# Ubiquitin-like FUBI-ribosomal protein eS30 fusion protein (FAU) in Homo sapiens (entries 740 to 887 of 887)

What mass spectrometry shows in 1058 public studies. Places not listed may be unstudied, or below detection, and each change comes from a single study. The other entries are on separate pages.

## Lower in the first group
colorectal adenocarcinoma vs matched benign colonic mucosa — colorectal adenocarcinoma tissue of colorectal cancer patients vs colonic mucosa of colorectal cancer patients — 1.6x (n=15)
cortical organoids (IDMA medium) vs undifferentiated iPSCs — 10-week cortical organoids differentiated from human induced pluripotent stem cells vs human induced pluripotent stem cells (UCLiOO017-A-1 line) — 2.2x (n=3)
FBL knockdown vs scrambled control, 96 h — cultured human cells — 1.8x (n=3)
embryoid bodies vs iPSCs — embryoid bodies differentiated from human hi12 iPSCs vs human hi12 induced pluripotent stem cells — 1.5x (n=3)
embryoid body differentiation vs undifferentiated stem cells — embryoid bodies differentiated from human H9 embryonic stem cells vs human H9 embryonic stem cells — 1.4x (n=3)
embryoid body differentiation vs undifferentiated stem cells — embryoid bodies differentiated from human HS980 embryonic stem cells vs human HS980 embryonic stem cells — 1.4x (n=3)
Barrett's esophagus vs normal esophagus — esophageal biopsies from humans — 2.5x (n=5)
neoplastic parenchyma vs histologically healthy acinar parenchyma — microdissected parenchymal regions of pancreas from pancreatic ductal adenocarcinoma patients — 3.2x (n=9)
5 µM FRB44 vs untreated — patient-derived GNS166 glioma stem cells cultured as adherent neural stem cell cultures — 1.9x (n=4)
auxin-induced UPF1 depletion (12 h) vs DMSO — human HCT116 cells with auxin-inducible degron-tagged UPF1 — 1.7x (n=3)
heat shock vs control — crude chromatin fraction of human HEK293 cells — 2.2x (n=3)
hypoxia (1% O2, 1 week) vs normoxia (21% O2) — human HEK293 wild-type cells — 1.7x (n=3)
chronic heat stress 39 °C for 4 days vs 37 °C, wild type — human HEK293T cells — 1.5x (n=3)
MG132 vs DMSO in cysteine-free medium — human HEK293T cells — 1.6x (n=4)
high-dose deoxynivalenol vs DMSO vehicle — differentiated human HepaRG hepatocyte-like cells — 1.6x (n=4)
Torin2 (24 h) vs DMSO — human HMC3 microglial cells — 1.8x (n=3)
PSTK knockout vs wild type — human HT-1080 cells — 1.6x (n=5)
poliovirus (3 h) vs mock — polysomes isolated from human Huh7 cells — 3.2x (n=3)
poliovirus (4 h) vs mock — polysomes isolated from human Huh7 cells — 1.9x (n=3)
day 7 vs day 0 of differentiation — human imBMEP-A immortalized bone marrow erythroid progenitor cells — 1.8x (n=8)
serum starvation (0.01% FBS, 1 day) vs complete medium — proliferative early-passage human IMR90 lung fibroblasts — 1.6x (n=3)
induced hepatocytes vs iPSCs, both control — induced hepatocytes differentiated from human iPSCs in culture vs human induced pluripotent stem cells — 1.8x (n=5)
day 1 vs day 0 of neuronal differentiation — H9 human embryonic stem cells differentiating into induced neurons by NGN2 induction — 1.5x (n=2)
day 2 vs day 0 of neuronal differentiation — H9 human embryonic stem cells differentiating into induced neurons by NGN2 induction — 1.8x (n=2)
day 4 vs day 0 of neuronal differentiation — H9 human embryonic stem cells differentiating into induced neurons by NGN2 induction — 2.3x (n=2)
day 6 vs day 0 of neuronal differentiation — H9 human embryonic stem cells differentiating into induced neurons by NGN2 induction — 2.4x (n=2); this study has 3 more such comparisons
day 7 of neuronal induction vs undifferentiated iPSCs — human iPSC-derived cells carrying doxycycline-inducible NGN2, cultured feeder-free — 2.4x (n=3)
day 14 of neuronal induction vs undifferentiated iPSCs — human iPSC-derived cells carrying doxycycline-inducible NGN2, cultured feeder-free — 2.3x (n=3)
day 17 of differentiation vs day 0 — human induced pluripotent stem cells differentiated into keratinocytes in culture — 1.8x (n=5)
day 5 vs day 0 of doxycycline-induced NGN3 differentiation — human NGN3-inducible iPSC-derived neurons (NGN3m line) differentiated in culture — 2.4x (n=3)
day 5 vs day 3 of doxycycline-induced NGN3 differentiation — human NGN3-inducible iPSC-derived neurons (NGN3m line) differentiated in culture — 1.6x (n=3)
H1N1 (MOI 5, 5 days) vs mock infection — human iPSC-derived (KOLF2.1J) neurons differentiated for 21 days — 1.8x (n=3)
HSV-1 (MOI 0.1, 5 days) vs mock infection — human iPSC-derived (KOLF2.1J) neurons differentiated for 21 days — 4.5x (n=3)
HSV-1 (MOI 1, 5 days) vs mock infection — human iPSC-derived (KOLF2.1J) neurons differentiated for 21 days — 8.5x (n=3)
HSV-1 (MOI 5, 5 days) vs mock infection — human iPSC-derived (KOLF2.1J) neurons differentiated for 21 days — 9.1x (n=3)
day 7 of differentiation vs day 0 iPSCs — human Ff-I01 iPSCs differentiated into hepatocyte-like cells in 2D culture — 2.4x (n=3)
day 9 of differentiation vs day 0 iPSCs — human Ff-I01 iPSCs differentiated into hepatocyte-like cells in 2D culture — 1.7x (n=3)
day 11 of differentiation vs day 0 iPSCs — human Ff-I01 iPSCs differentiated into hepatocyte-like cells in 2D culture — 1.6x (n=3)
day 13 of differentiation vs day 0 iPSCs — human Ff-I01 iPSCs differentiated into hepatocyte-like cells in 2D culture — 1.7x (n=3)
day 17 of differentiation vs day 0 iPSCs — human Ff-I01 iPSCs differentiated into hepatocyte-like cells in 2D culture — 1.6x (n=2)
apical-out suspension culture vs Matrigel culture, both in differentiation medium for 6 days — human jejunal enteroids derived from adult stem cells — 2.3x (n=4)
PMA vs untreated, in SNORD127-inactivated cells — human K562 cells with SNORD127 gene inactivated — 1.6x (n=3)
differentiation day 2 (48 h) vs proliferating myoblasts (day -1) — immortalized human KM155C25 skeletal muscle satellite cells — 1.3x (n=3)
day 15 of differentiation vs day 0, wild type — human LUHMES cells differentiated towards neurons in culture — 2x (n=3)
palbociclib (7 days) vs DMSO, in serum-containing medium — human MDA-MB-231 breast cancer cells — 1.4x (n=2)
actinomycin D (18 h) vs untreated — human MDA-MB-231 breast cancer cells — 2.2x (n=5)
TR-57 (150 nM, 48 h) vs DMSO vehicle — human MDA-MB-231 triple-negative breast cancer cells — 1.8x (n=11)
differentiation time point 10 vs time point 1 — human iPSC-derived patterned motor neurons — 3.4x (n=2)
compound T (48 h) vs DMSO — human NCI-H660 cells — 1.7x (n=3)
day 21 neural stem cells vs day 0 iPSCs — 3D neural stem cell spheroids derived from human SBAD2 iPSCs by neural induction vs human SBAD2 induced pluripotent stem cells — 1.7x (n=5)
acinar cell carcinoma vs normal — formalin-fixed paraffin-embedded pancreas tissue from people — 1.6x (n=9)
pancreatic ductal adenocarcinoma vs normal — formalin-fixed paraffin-embedded pancreas tissue from people — 1.8x (n=9)
500 nM brequinar (7 days) vs DMSO — human PaTu-8902 pancreatic cancer cells — 1.6x (n=3)
5 uM brequinar (7 days) vs DMSO — human PaTu-8902 pancreatic cancer cells — 1.4x (n=3)
500 nM brequinar (24 h) vs DMSO — human PaTu-8988T pancreatic cancer cells — 1.3x (n=3)
interleukin-6 plus diclofenac vs interleukin-6 alone (6 h) — primary human hepatocytes in culture — 1.6x (n=3)
day 3 vs day 0 of neuronal induction, 2D culture — human ReNcell neural stem cells differentiated into neurons — 1.4x (n=2)
day 8 vs day 0 of neuronal induction, 2D culture — human ReNcell neural stem cells differentiated into neurons — 1.8x (n=2)
day 18 vs day 0 of neuronal induction, 2D culture — human ReNcell neural stem cells differentiated into neurons — 2x (n=2)
day 3 vs day 0 of neuronal induction, 3D culture — human ReNcell neural stem cells differentiated into neurons — 1.4x (n=2); this study has 2 more such comparisons
heterozygous USP7 knockout vs wild type, undifferentiated — human SH-SY5Y neuroblastoma cells — 1.9x (n=3)
heterozygous USP7 knockout vs wild type, differentiated — human SH-SY5Y neuroblastoma cells — 1.9x (n=3)
FT671 vs DMSO, undifferentiated — human SH-SY5Y neuroblastoma cells — 1.7x (n=3)
retinoic acid in 10% FBS for 6 days vs undifferentiated — human SH-SY5Y neuroblastoma cells — 2.3x (n=3)
retinoic acid then retinoic acid plus TPA in 10% FBS for 6 days vs undifferentiated — human SH-SY5Y neuroblastoma cells — 1.8x (n=3)
retinoic acid in 3% FBS for 6 days vs undifferentiated — human SH-SY5Y neuroblastoma cells — 1.7x (n=3)
retinoic acid then retinoic acid plus TPA in 3% FBS for 6 days vs undifferentiated — human SH-SY5Y neuroblastoma cells — 1.6x (n=3)
8 days vs 0 min of differentiation — human pluripotent stem cells differentiating into cerebral organoids — 1.4x (n=4)
oxaliplatin vs untreated, both with OGT knockdown — human SW620 colorectal cancer cells — 6.1x (n=3)
Semliki Forest virus infection vs mock — human THP-1 cells — 1.6x (n=4)
PMA-differentiated M0 macrophages vs undifferentiated THP-1 monocytes — PMA-differentiated human THP-1 macrophages vs human THP-1 cells — 1.5x (n=3)
DON vs untreated — human U1 promonocytic cells latently infected with HIV-1 — 1.7x (n=3)
DON plus prostratin vs untreated — human U1 promonocytic cells latently infected with HIV-1 — 1.7x (n=3)
temozolomide for 3 days vs untreated — human U251 glioblastoma cells under continuous temozolomide treatment — 1.6x (n=5)
temozolomide for 6 days vs untreated — human U251 glioblastoma cells under continuous temozolomide treatment — 2.6x (n=5)
temozolomide for 10 days vs untreated — human U251 glioblastoma cells under continuous temozolomide treatment — 1.5x (n=5)
DON vs untreated — human U937 promonocytic cells — 4.3x (n=3)
DON plus prostratin vs untreated — human U937 promonocytic cells — 4.5x (n=3)
stage T2-T3 grade 3 vs stage Ta grade 1 tumours — urothelial bladder cancer tissue from patients — 1.9x (n=6)
reconditioning with whole blood vs decellularized — tissue-engineered human veins — 1.4x (n=15)
miR-141 overexpression vs scrambled control — human WPMY-1 prostate stromal cells — 1.6x (n=3)

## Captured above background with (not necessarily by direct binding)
V5-FFAR2 pull-down vs V5-EGFP pull-down, both after IFNα — anti-V5 pull-downs from human A549 cells expressing doxycycline-induced V5-tagged proteins — quantified only in FFAR2 IFN (n=3)
Nsp1 pull-down vs control pull-down — affinity purifications from human cells expressing SARS-CoV-2 Nsp1 — 53x (n=3)
RPS3 pull-down vs control pull-down — pull-downs from cultured human cells — quantified only in RPS3 (n=3)
RPS3 pull-down vs control pull-down, both with PR20 treatment — pull-downs from cultured human cells — quantified only in RPS3 + PR20 (n=3)
mutant GFP-ELOF1 pull-down vs GFP alone, after UV — GFP pull-downs from chromatin-enriched fractions of human cells — quantified only in ELOF1 mutant UV (n=4)
GFP-TAF2-IDR pull-down vs control pull-down — anti-GFP pull-downs from human cultured cells — 7.2x (n=4)
wild-type (0 h) CK1α pull-down vs CK1α knockout — anti-CK1α immunoprecipitates from human cultured cells — 3.9x (n=4)
wild-type (2 h) CK1α pull-down vs CK1α knockout — anti-CK1α immunoprecipitates from human cultured cells — 3.8x (n=4)
45S rRNA FISH+ labeling vs control — streptavidin pull-downs of biotinylated proteins from fixed human cultured cells — 6.4x (n=3)
PHB2-BirA*-Flag pull-down vs BirA*-Flag alone — streptavidin pull-downs from human cultured cells expressing BirA*-Flag fusions — 4.2x (n=3)
LNA phosphorothioate SSO pull-down vs beads alone — streptavidin bead pull-downs from lysates of differentiated human KM571 muscle cells — 4.1x (n=3)
guanidine-extracted ECM-enriched fraction vs tissue lysis buffer soluble fraction — engineered vascular tissues (fibrin-based 3D hydrogels) from primary human aortic smooth muscle cells, deglycosylated — 6.8x (n=7)
BirA-ADAR1 p110 vs BirA-GFP, both poly(I:C) treated — BioID proximity-labeling pull-downs from human Flp-In T-REx 293 cells — 2x (n=3)
MIB1-APEX2 vs APEX2-mKate, both uninfected — streptavidin pull-downs of APEX2 proximity-labelled proteins from MIB1 knockout human Hap1 cells stably expressing APEX2 fusion proteins — 2.6x (n=3)
DDX5 IP vs IgG IP, mock-infected — anti-DDX5 immunoprecipitates from human HCT116 cells — quantified only in Mock DDX5 (n=2)
DDX5 IP vs IgG IP, SINV-infected — anti-DDX5 immunoprecipitates from human HCT116 cells — quantified only in SINV DDX5 (n=3)
KAT6A WH1 KQ-AA mutant pull-down vs GFP alone — anti-FLAG pull-downs from human HEK293 cells stably expressing FLAG-HA-tagged proteins — 2.1x (n=3)
RIPK2-miniTurbo pull-down vs GFP-miniTurbo, both DMSO — streptavidin pull-downs of miniTurbo proximity labelling in human Flp-In T-REx 293 cells — 2.3x (n=3)
AMP-Rlig1 pull-down vs bead control, unstressed cells — pull-downs with recombinant AMP-Rlig1 from lysates of human HEK293 Rlig1-knockout cells vs pull-downs with beads alone from lysates of human HEK293 Rlig1-knockout cells — 9.5x (n=3)
K57A-Rlig1 pull-down vs bead control, unstressed cells — pull-downs with recombinant K57A-Rlig1 from lysates of human HEK293 Rlig1-knockout cells vs pull-downs with beads alone from lysates of human HEK293 Rlig1-knockout cells — 5.5x (n=3)
AMP-Rlig1 pull-down vs bead control, menadione-treated cells — pull-downs with recombinant AMP-Rlig1 from lysates of human HEK293 Rlig1-knockout cells vs pull-downs with beads alone from lysates of human HEK293 Rlig1-knockout cells — 18x (n=3)
K57A-Rlig1 pull-down vs bead control, menadione-treated cells — pull-downs with recombinant K57A-Rlig1 from lysates of human HEK293 Rlig1-knockout cells vs pull-downs with beads alone from lysates of human HEK293 Rlig1-knockout cells — 6.6x (n=3)
YAP1 antibody IP in parental cells vs YAP1 antibody IP in YAP1 knockout cells — endogenous immunopurifications from human HEK293A cells — quantified only in YAP1 IP (n=3)
3xFLAG-PDCD11 pull-down vs empty FLAG vector, with non-targeting siRNA — anti-FLAG pull-downs from human HEK293T cells — quantified only in PDCD11 siCTRL (n=3)
3xFLAG-RRP1B pull-down vs empty FLAG vector, with non-targeting siRNA — anti-FLAG pull-downs from human HEK293T cells — quantified only in RRP1B siCTRL (n=3)
miniTurbo-CSNK1G1 (30 min biotin) vs miniTurbo-V5 alone (60 min biotin) — streptavidin pull-downs from human HEK293T cells — quantified only in CK1γ1 bait (n=3)
lysosomal APEX2 (LAMP1) vs cytosolic APEX2 (NES) — streptavidin pull-downs of APEX2-biotinylated proteins from human HEK293T cells — 3.6x (n=3)
TurboID::SQSTM1 pull-down vs TurboID alone — streptavidin pull-downs of biotinylated proteins from human HEK-293T cells transduced with lentiviral constructs — 4.3x (n=4)
FLAG-SpCas9 EAAE mutant pull-down vs FLAG empty vector — anti-FLAG pull-downs from human HEK293T cells — 2.2x (n=2)
HA-PRRC2B long pull-down vs HA-mCherry control — anti-HA pull-downs from human HEK293T cells transiently expressing HA-tagged proteins — 9.7x (n=4)
HA-PRRC2B short pull-down vs HA-mCherry control — anti-HA pull-downs from human HEK293T cells transiently expressing HA-tagged proteins — 6x (n=4)
RPL19-9xFLAG pull-down vs parental HEK293T pull-down — anti-FLAG pull-downs from human HEK293T cells — 3.2x (n=4)
RPL28-9xFLAG pull-down vs parental HEK293T pull-down — anti-FLAG pull-downs from human HEK293T cells — 3.3x (n=4)
RPS18-9xFLAG pull-down vs parental HEK293T pull-down — anti-FLAG pull-downs from human HEK293T cells — 2.5x (n=4)
EVI1 pull-down vs IgG control — anti-EVI1 RIME pull-downs from human HNT34 cells — 4.7x (n=2)
anti-EZH2 pull-down vs IgG control — immunoprecipitates from human LM MEL45 melanoma cells — quantified only in EZH2 IP (n=3)
Flag-GFP-NHSL3 i2 pull-down vs Flag-GFP alone — tandem affinity purifications (anti-FLAG then anti-GFP) from human MCF10A cells stably expressing Flag-GFP-tagged proteins — quantified only in NHSL3 i2 (n=3)
ERα pull-down vs IgG, both dTRIM24-treated — RIME pull-downs from human MCF-7 cells — quantified only in ER dTRIM24 (n=4)
IFNAR1-TurboID vs Lyn11-GFP-TurboID, no IFN-α2 — streptavidin pull-downs of biotinylated proteins from human MRC-5/hTERT lung fibroblasts expressing TurboID fusions — 7.4x (n=2)
IFNAR1-TurboID vs Lyn11-GFP-TurboID, both with IFN-α2 for 20 min — streptavidin pull-downs of biotinylated proteins from human MRC-5/hTERT lung fibroblasts expressing TurboID fusions — 6.4x (n=3)
IFNAR1-TurboID vs Lyn11-GFP-TurboID, both with IFN-α2 for 60 min — streptavidin pull-downs of biotinylated proteins from human MRC-5/hTERT lung fibroblasts expressing TurboID fusions — 4.7x (n=3)
FLAG-CT45 pull-down vs FLAG alone — anti-FLAG pull-downs from human OVCAR5 cells — 2.3x (n=3)
SMANTIS pulldown in NTC cells vs SMANTIS knockout cells — SMANTIS antisense-oligonucleotide pull-downs from UV-crosslinked human THP-1 monocytic cells — 7.4x (n=4)
NS2A BioID vs negative control — BioID proximity-labelled proteins from human T-REx HEK293 cells — 4.6x (n=3)
NS4B BioID vs negative control — BioID proximity-labelled proteins from human T-REx HEK293 cells — 3.5x (n=4)
PARP1-GFP pull-down vs GFP alone, unirradiated — anti-GFP pull-downs from human U2OS (FRT) cells expressing GFP-tagged proteins — quantified only in PARP1 (n=4)

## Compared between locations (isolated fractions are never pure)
late vs early endosomes, infected without amphotericin B — Homo sapiens A549 cells — 1.8x lower (n=3)
CAF secretome vs colorectal cancer cell secretome — Homo sapiens culture medium — 1.6x lower (n=9)
nucleus vs cytosol, resting cells — Homo sapiens CD4+ T cells — 2.1x lower (n=3)
membrane/organelle fraction vs cytosol, resting cells — Homo sapiens CD4+ T cells — 3.1x lower (n=3)
CD8+ T cells vs B cells — Homo sapiens — 2.9x lower (n=4)
nucleus vs cytoplasm in mock-infected cells — Homo sapiens cultured cells — 1.8x higher (n=4)
foreskin fibroblasts vs H9 embryonic stem cells — Homo sapiens — 1.4x lower (n=3)
foreskin fibroblasts vs HS980 embryonic stem cells — Homo sapiens — 1.5x lower (n=3)
nuclear fraction vs cytoplasmic fraction — Homo sapiens HEK293F cells — 1.6x lower (n=4)
microsomes vs cell lysate — human HEK293T cells expressing cleavable epitope-tagged SEC61b — 3.5x higher (n=3)
HUVECs vs iPSCs — Homo sapiens — 2.4x higher (n=3)
blood vessels vs alveoli — laser-microdissected formalin-fixed paraffin-embedded lung sections from people with idiopathic pulmonary fibrosis — 3.4x higher (n=3)
islets vs exocrine tissue, non-pregnant — Homo sapiens — 1.6x lower (n=6)
small extracellular vesicles vs cell lysate — human SW480 colorectal cancer cells — 3.8x lower (n=3)
small membrane-bound remnants vs cell lysate — human SW480 colorectal cancer cells — 3.7x lower (n=3)
small extracellular vesicles vs cell lysate — human SW620 colorectal cancer cells — 2.6x lower (n=3)
large extracellular vesicles vs cell lysate — human SW620 colorectal cancer cells — 2.2x lower (n=3)
extracellular vesicles vs whole cell lysate — Homo sapiens trophectoderm stem cells — 6.8x lower (n=6)

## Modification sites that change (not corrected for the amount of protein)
S79 phosphorylation (P62861): 30 min anti-IgM stimulation vs unstimulated, both with DMSO solvent — human BL-2 Burkitt lymphoma cells — 1.4x higher (n=2)
S79 phosphorylation (P62861): USP7 inhibitor (2 h) vs untreated — human retinal pigment epithelial cells — 1.3x higher (n=3)
S79 phosphorylation (P62861): USP7 inhibitor (4 h) vs untreated — human retinal pigment epithelial cells — 1.5x higher (n=2)